Title: CUGBP, Elav-like family member 6 (Celf6), Rattus norvegicus

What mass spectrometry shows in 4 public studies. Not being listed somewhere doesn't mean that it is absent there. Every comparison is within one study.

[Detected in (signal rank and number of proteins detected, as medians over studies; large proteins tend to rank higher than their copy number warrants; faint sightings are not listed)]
* PC12 cells	#1600 of 3600 (1 study)
* cortical neurons	#2300 of 4700 (1 study)
* neurointermediate lobe of pituitary	#3900 of 7400 (2 studies, 3300 to 4500)